ULK4 (Serine/threonine-protein kinase ULK4), Homo sapiens [Q96C45]

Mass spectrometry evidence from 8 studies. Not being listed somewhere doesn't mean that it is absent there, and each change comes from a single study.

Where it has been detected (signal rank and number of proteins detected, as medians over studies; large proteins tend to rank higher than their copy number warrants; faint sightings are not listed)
• iPSC-derived neural stem cells (Homo sapiens with Zika virus)  no. 800 of 1500 (1 study)
• iPSC-derived neural stem cells  no. 910 of 1500 (1 study)
• iPSC-derived neural stem cells (Homo sapiens with Dengue virus)  no. 960 of 1500 (1 study)
• testis  no. 1400 of 2000 (1 study)
• lymphoma cell lines  no. 6300 of 9100 (1 study)

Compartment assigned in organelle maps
• cytosol  NCI-H1975 cells

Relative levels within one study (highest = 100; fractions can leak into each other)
• MOLT-3 cells 100, P30-OHKUBO cells 92, BE-13 cells 82, TMD5 cells 78, down to TANOUE cells 27

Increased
• RMC-7977 (168 h) vs DMSO, in human PANC-1 pancreatic cancer cells: 2.7-fold (n=3)

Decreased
• day 1 vs day 0 of neuronal differentiation, in H9 human embryonic stem cells differentiating into induced neurons by NGN2 induction: 1.5-fold (n=2)
• day 2 vs day 0 of neuronal differentiation, in H9 human embryonic stem cells differentiating into induced neurons by NGN2 induction: 1.9-fold (n=2)
• day 4 vs day 0 of neuronal differentiation, in H9 human embryonic stem cells differentiating into induced neurons by NGN2 induction: 1.5-fold (n=2)
• day 6 vs day 0 of neuronal differentiation, in H9 human embryonic stem cells differentiating into induced neurons by NGN2 induction: 1.4-fold (n=2); this study has 3 more such comparisons
• day 3 of neuronal differentiation vs undifferentiated iPSCs, in human KOLF2.1J iPSCs differentiated into neurons in culture: 1.7-fold (n=5)